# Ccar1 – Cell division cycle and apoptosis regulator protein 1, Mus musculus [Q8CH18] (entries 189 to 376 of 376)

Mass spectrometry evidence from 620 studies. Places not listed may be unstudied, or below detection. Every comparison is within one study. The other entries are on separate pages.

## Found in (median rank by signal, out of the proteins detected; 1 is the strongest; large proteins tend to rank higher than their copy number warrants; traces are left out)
nucleus pulposus	no. 1700 of 4300 (1 study)
γδT17 cells	no. 2000 of 6100 (1 study)
tail tendon	no. 1200 of 2300 (1 study)
liver-recruited macrophages	no. 1800 of 4600 (1 study)
Pfa1 embryonic fibroblasts	no. 1400 of 2800 (1 study)
olfactory bulb	no. 1900 of 5200 (2 studies, 1700 to 2100)
paw skin	no. 2200 of 6900 (2 studies)
stomach	no. 2400 of 7700 (3 studies, 1700 to 2600)
cortical cultures	no. 1800 of 4200 (1 study)
lung tumor-derived cells	no. 1200 of 1800 (1 study)
RIL-175 cells	no. 1200 of 1900 (1 study)
small cell lung cancer cells	no. 2100 of 5700 (1 study)
cecum	no. 1800 of 4200 (1 study)
pericytes	no. 2000 of 5000 (1 study)
cultured microglia	no. 2300 of 7000 (1 study)
thoracic aorta	no. 2500 of 7900 (1 study)
thalamus	no. 2600 of 8800 (1 study)
cecal submucosal edema	no. 1300 of 2100 (1 study)
bone marrow-derived dendritic cells	no. 1600 of 3200 (1 study)
cardiac endothelial cells	no. 1300 of 2100 (1 study)
pancreas	no. 2500 of 7400 (2 studies)
lens	no. 1600 of 3100 (2 studies, 1400 to 1800)
calvaria	no. 2000 of 4600 (1 study)
RAW264.7 cells (Mus musculus with Streptococcus suis)	no. 1600 of 2800 (1 study)
mixed forebrain culture	no. 1700 of 3300 (1 study)
colon	no. 2000 of 4400 (8 studies, middle half 1900 to 2200)
lymph node fibroblastic reticular cells	no. 1600 of 2800 (1 study)
pancreatic cancer organoids	no. 2200 of 5100 (1 study)
mini-oocytes	no. 2300 of 6000 (1 study)
forepaw	no. 1800 of 3500 (1 study)
liver	no. 2200 of 5300 (64 studies, middle half 1600 to 2500)
primary neurons	no. 2900 of 9200 (1 study)
muscle satellite cells	no. 1600 of 2700 (1 study)
immortalized bone marrow-derived macrophages	no. 2000 of 4400 (5 studies, 1300 to 2300)
kidney (Mus musculus with Mouse kidney parvovirus)	no. 1400 of 2100 (1 study)
brain	no. 2400 of 5900 (30 studies, middle half 1900 to 3000)
blood myeloid cells	no. 2400 of 6000 (1 study)
primary hepatocytes	no. 2200 of 4900 (2 studies, 1600 to 2800)
skeletal muscle	no. 2300 of 5600 (4 studies, 1200 to 3200)
cortical cultures (Mus musculus with Human alphaherpesvirus 1)	no. 2000 of 4100 (1 study)
immortalized macrophages	no. 2200 of 4900 (1 study)
cerebral microvessels	no. 1500 of 2300 (1 study)
peritoneal macrophages	no. 2600 of 6800 (1 study)
striatum	no. 2400 of 5700 (7 studies, 1400 to 2900)
heart left ventricle	no. 2300 of 5000 (3 studies, 1400 to 2700)
right atrium	no. 2400 of 5500 (2 studies, 2100 to 2600)
gonadal white adipocytes	no. 2800 of 7600 (1 study)
retinal progenitor cells	no. 2200 of 4700 (1 study)
visceral adipose tissue	no. 2600 of 6300 (2 studies, 1500 to 3700)
kidney tubules	no. 2500 of 6100 (2 studies, 2000 to 3100)
granulosa cells	no. 1900 of 3200 (1 study)
Hoxb8-derived macrophages	no. 2400 of 5100 (2 studies, 2200 to 2700)
dorsal root ganglion	no. 3000 of 7900 (3 studies, 1300 to 3100)
back skin	no. 2100 of 3600 (1 study)
heart	no. 2400 of 4700 (17 studies, middle half 1800 to 2800)
aorta	no. 2300 of 4400 (3 studies, 2100 to 2900)
left atrium	no. 2600 of 5300 (2 studies, 2500 to 2600)
splenic red pulp macrophages	no. 2800 of 6400 (1 study)
epididymal white adipose tissue	no. 2800 of 6200 (3 studies, 1900 to 3800)
cardiomyocytes	no. 2700 of 5800 (2 studies, 2100 to 3200)
tendon	no. 2100 of 3600 (1 study)
colon (Mus musculus with Citrobacter rodentium)	no. 2500 of 4700 (1 study)
subcutaneous adipose tissue	no. 2800 of 6200 (2 studies, 1700 to 3900)
midbrain	no. 2600 of 5100 (1 study)
hippocampus	no. 2600 of 5200 (23 studies, middle half 2200 to 3200)
cortico-hippocampal neurons	no. 2200 of 3800 (1 study)
hypothalamus	no. 2900 of 6200 (6 studies, 1400 to 4800)
dentate gyrus	no. 2600 of 4700 (1 study)
muscle	no. 2200 of 3500 (1 study)
prefrontal cortex	no. 2900 of 6200 (3 studies, 2200 to 2900)
gastric epithelial cells	no. 2500 of 4400 (1 study)
fetal liver HSPCs	no. 2300 of 3800 (1 study)
alveolar macrophages	no. 2400 of 4000 (1 study)
sciatic nerve	no. 3100 of 6400 (5 studies, 1800 to 3900)
adipose tissue	no. 3100 of 6500 (1 study)
gonadal adipose tissue	no. 3100 of 6400 (1 study)
brown adipose tissue	no. 2800 of 5300 (6 studies, 1600 to 3400)
right ventricle	no. 2700 of 4900 (3 studies, 2700 to 3100)
left ventricle	no. 2800 of 4900 (4 studies, 2500 to 3400)
subcutaneous white adipose tissue	no. 3200 of 6100 (3 studies, 3100 to 3300)
cultured hippocampal neurons	no. 2700 of 4400 (1 study)
circle of Willis	no. 2700 of 4000 (1 study)
soleus muscle	no. 3100 of 4900 (2 studies, 3100 to 3200)
corpus callosum	no. 3300 of 5100 (2 studies, 3100 to 3600)

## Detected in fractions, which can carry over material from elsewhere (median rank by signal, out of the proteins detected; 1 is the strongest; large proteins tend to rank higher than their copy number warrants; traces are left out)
liver, nucleus	no. 66 of 2800 (1 study)
embryonic fibroblasts, chromatin gradient fraction 4	no. 91 of 1900 (1 study)
brain, nucleus	no. 120 of 3100 (1 study)
hippocampus, synaptic membranes	no. 210 of 2900 (1 study)
embryonic fibroblasts, chromatin gradient fraction 5	no. 100 of 570 (1 study)
embryonic stem cells, nuclear extract	no. 250 of 3200 (2 studies, 180 to 320)
C2C12 cells, nucleus	no. 380 of 5800 (1 study)
liver, pericentric heterochromatin	no. 230 of 2100 (1 study)
early differentiated embryonic stem cells, chromatin	no. 330 of 4200 (1 study)
pachytene/diplotene/diakinesis spermatocytes, chromatin	no. 280 of 2000 (1 study)
embryonic stem cells, chromatin	no. 370 of 3400 (6 studies, 280 to 950)
epiblast stem cells, chromatin	no. 450 of 4000 (1 study)
retina outer nuclear layer, outer nuclear layer	no. 420 of 3200 (1 study)
embryonic stem cells, mitotic chromosomes	no. 440 of 3100 (1 study)
leptotene/zygotene spermatocytes, chromatin	no. 350 of 1700 (1 study)
prostate dorsolateral lobe, extracellular matrix	no. 300 of 1200 (1 study)
embryonic stem cells, nucleus	no. 580 of 4200 (3 studies, 110 to 940)
brain, pericentric heterochromatin	no. 500 of 2800 (1 study)
pluripotent stem cells, chromatin	no. 710 of 5600 (1 study)
Engelbreth-Holm-Swarm sarcoma, extracellular matrix	no. 440 of 1600 (1 study)
mesothelial cells, membranes	no. 890 of 6000 (1 study)
bone marrow neutrophils, neutrophil extracellular traps	no. 800 of 4600 (1 study)
forebrain excitatory neurons, nucleus	no. 550 of 2100 (1 study)
bone marrow, cytoplasm	no. 1100 of 7300 (1 study)
J774 macrophages, light membranes	no. 700 of 3100 (1 study)
hepatic stellate cells, membranes	no. 790 of 3900 (1 study)
cerebellum, synaptic membranes	no. 740 of 3000 (1 study)
small intestinal epithelial cells, membranes	no. 1100 of 6400 (1 study)
retina, membranes	no. 890 of 4200 (1 study)
bone marrow neutrophils, neutrophil extracellular traps (Mus musculus with SFTS virus)	no. 920 of 4200 (1 study)
C2C12 cells, cytoplasm	no. 1300 of 6900 (1 study)
liver, post-nuclear supernatant	no. 1000 of 3800 (1 study)
bone marrow, membranes	no. 1500 of 8500 (1 study)
liver, nuclear extract	no. 1400 of 6500 (1 study)
heart left ventricle, soluble fraction	no. 1100 of 3800 (1 study)
kidney, nuclear extract	no. 1700 of 7200 (1 study)
lung, nuclear extract	no. 2200 of 7400 (1 study)

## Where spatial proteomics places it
nucleus (UniProt gives cytoplasm and perinuclear region)	liver, RAW264.7 cells
nucleus, non-chromatin (UniProt gives cytoplasm and perinuclear region)	E14TG2a cells

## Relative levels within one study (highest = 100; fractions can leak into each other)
kidney 100, liver 85, brain 55
blastocyst 100, morula 46, 8-cell embryo 39, 4-cell embryo 22, down to late 1-cell embryo 10
liver nucleus 100, brain nucleus 45, liver pericentric heterochromatin 24, brain pericentric heterochromatin 9
microglia 100, cultured microglia 17, BV-2 cells 16
bone marrow 100, spleen 92, lung 77, small intestine 74, down to heart 20
paw skin 100, dorsal root ganglion 68, sciatic nerve 41, dorsal spinal cord 37
fractions of neural stem cells: nucleus 100, whole 31, cytosol 18

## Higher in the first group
8-cell embryo vs 4-cell embryo [mouse oocytes and preimplantation embryos]: 1.8x (n=3)
trametinib plus nintedanib (7 days) vs untreated [secreted proteins in concentrated culture supernatant of mouse 9091 pancreatic cancer cells]: 4.6x (n=3)
blastocyst vs full-grown oocyte [blastocysts from C57BL/6J female x PWK/PhJ male mice, cultured in vitro from 8-cell embryos vs full-grown oocytes of C57BL/6J female mice]: 20x (n=2)
LPS (6 h) vs untreated [immortalized mouse macrophages (wild type)]: 1.6x (n=3)
unilateral ureteral obstruction vs sham operation [kidney of adult mice]: 1.7x (n=5)
4F mini-oocytes (day 21) vs in vivo fully grown oocytes [oocyte-like cells (mini-oocytes) induced in culture from mouse embryonic stem cells vs fully grown oocytes collected from ovaries of mice]: 7.2x (n=3)
8F mini-oocytes (day 21) vs in vivo fully grown oocytes [oocyte-like cells (mini-oocytes) induced in culture from mouse embryonic stem cells vs fully grown oocytes collected from ovaries of mice]: 4.4x (n=3)
24 h 2D culture of primary hepatocytes vs whole liver [primary hepatocytes isolated from liver of adult male C57BL/6NTac mice and 2D-cultured vs liver of adult male C57BL/6NTac mice]: 2.1x (n=8)
zygotene vs leptotene spermatocytes [sorted male germ cells from mouse testis]: 1.5x (n=3)

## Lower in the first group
LPS + IL-4 stimulation vs naive [primary B cells from mouse lymph nodes, activated in culture]: 2.6x (n=3)
activated vs naive [primary B cells from mouse lymph nodes]: 1.7x (n=3)
LPS and IL-4 (24 h) vs naive [CD19+ B cells sorted from lymph nodes of adult C57BL/6 mice]: 1.7x (n=3)
anti-CD40 + IL-4 (40 h) vs naive [B cells purified from lymph nodes of adult C57BL/6 mice]: 1.5x (n=3)
anti-IgM (40 h) vs naive [B cells purified from lymph nodes of adult C57BL/6 mice]: 1.7x (n=3)
anti-IgM + anti-CD40 (40 h) vs naive [B cells purified from lymph nodes of adult C57BL/6 mice]: 1.8x (n=3)
anti-IgM + anti-CD40 + IL-4 (40 h) vs naive [B cells purified from lymph nodes of adult C57BL/6 mice]: 1.7x (n=3)
anti-IgM + IL-4 (40 h) vs naive [B cells purified from lymph nodes of adult C57BL/6 mice]: 1.6x (n=3)
Compound 27 Elovl1 inhibitor (7 days) vs vehicle [membrane fraction of bone marrow cells from INR leukemic mice co-cultured with bone marrow endothelial cells]: 2.1x (n=3)
4 weeks vs 1 week of age [brain of C57BL/6J mice]: 1.5x (n=9)
CD3/CD28 stimulation for 48 h vs not stimulated, Foxk1 knockout [CD8+ T cells from wild-type mice]: 1.6x (n=4)
IgE and IL-4 vs untreated [cultured primary mouse mast cells]: 1.8x (n=4)
24 h activation with anti-CD3/CD28 vs resting, young mice [naive CD4+ T cells purified from spleens of mice]: 1.7x (n=3)
postnatal day 5 vs day 2 [oocytes isolated from mouse ovaries]: 2x (n=6)
postnatal day 15 vs day 10 [oocytes isolated from mouse ovaries]: 1.7x (n=6)
postnatal day 21 vs day 15 [oocytes isolated from mouse ovaries]: 1.6x (n=6)
beta-cell Vps41 knockout vs floxed control [pancreatic islets of female mice]: 1.5x (n=3)

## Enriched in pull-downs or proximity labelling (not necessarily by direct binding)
poly-dG pull-down vs poly-dA pull-down [biotin-poly-dG (15-mer) pull-downs from brain lysate of 16-week-old C57BL/6J mice vs biotin-poly-dA (15-mer) pull-downs from brain lysate of 16-week-old C57BL/6J mice]: 39x (n=2)
PKA phospho-substrate antibody pull-down vs IgG control [anti-PKA phospho-substrate (RRXS/T) pull-downs from wild-type mouse brain]: quantified only in PKA substrate IP (n=4)
MECP2 BioID pull-down vs luciferase BioID control [BioID streptavidin pull-downs from cultured mouse cortical neurons]: 3x (n=3)
EdU pulse-chase (2 h) vs DMSO control with 2 h chase [streptavidin pull-downs of EdU-labelled DNA-bound proteins from murine polyomavirus-infected C57 mouse embryonic fibroblasts]: 4.6x (n=5)
biotin-labelled p300 proximity pull-down vs no-biotin control [streptavidin pull-downs from mouse embryonic stem cells expressing a p300 proximity-labelling fusion]: quantified only in Plus biotin (n=6)
EU-labelled vs no-EU control, 2 h of NANOG degradation [EU-RNA click-chemistry pull-downs from mouse embryonic stem cells]: quantified only in EU 2 h (n=3)
TRF2 ChIP vs IgG ChIP [ChIP pull-downs of crosslinked chromatin from mouse liver]: 3.2x (n=4)
MCM2-TurboID pull-down vs control [streptavidin pull-downs of biotinylated proteins from S-phase synchronized mouse NIH3T3 cells]: 5.4x (n=2)
POLE3-TurboID pull-down vs control [streptavidin pull-downs of biotinylated proteins from S-phase synchronized mouse NIH3T3 cells]: 7x (n=2)
POLE4-TurboID pull-down vs control [streptavidin pull-downs of biotinylated proteins from S-phase synchronized mouse NIH3T3 cells]: 2.3x (n=2)
KLF5 antibody pull-down vs IgG control [anti-KLF5 and control IgG immunoprecipitations from mouse trophoblast stem cells]: 9x (n=3)

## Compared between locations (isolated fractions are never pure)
brain capillary fraction vs whole brain lysate [Mus musculus]: 2.6x higher (n=4)
isolated brain endothelial cells vs full brain tissue [Mus musculus]: 3.4x higher (n=4)
cerebellum vs hippocampus, males [Mus musculus synaptic membranes]: 3.4x lower (n=4)
cerebellum vs frontal cortex [Mus musculus]: 1.6x higher (n=8)
GFP-positive interneurons vs GFP-negative cells, both from sham mice [Mus musculus]: 1.9x lower (n=6)
dentate gyrus granule cells vs CA pyramidal cells [Mus musculus]: 3x higher (n=2)
dorsal spinal cord vs dorsal root ganglia [Mus musculus]: 1.8x lower (n=6)
kidney vs brain [Mus musculus]: 1.8x higher (n=2)
kidney vs brain [Mus musculus]: 1.5x higher (n=2)
liver vs brain [Mus musculus]: 1.5x higher (n=2)
lung vs liver, ZT7 [Mus musculus nuclear extract]: 2.2x lower (n=3)
nucleus vs whole cell input [mouse neural stem cells]: 3.3x higher (n=4)
nucleus vs cytosol [mouse neural stem cells]: 5.6x higher (n=4)
preCFU-E vs preMegE, both wild type [Mus musculus]: 1.6x lower (n=3)
outer nuclear layer vs photoreceptor segments, in control mice [Mus musculus]: 8.4x higher (n=6)
TIS vs parental cell lysate [Mus musculus T-cell blasts]: 9.7x lower (n=3)
exosomes vs parental cell lysate [Mus musculus T-cell blasts]: 29x lower (n=3)
exosomes vs parental cell lysate [Mus musculus T-cell blasts]: 3.5x lower (n=3)

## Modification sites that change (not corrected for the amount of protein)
S330 phosphorylation (Q8CH18): JAK2 V617F vs wild-type JAK2, both untreated [mouse Ba/F3 pro-B cells expressing JAK2]: quantified only in WT untreated (n=4)
S348 phosphorylation (Q8CH18): TrkC D240A;D242A knock-in vs wild type [cortex of 4-6 week-old mice]: 1.3x lower (n=4)
T624 phosphorylation (Q8CH18): TrkC D240A;D242A knock-in vs wild type [cortex of 4-6 week-old mice]: 2.3x lower (n=4)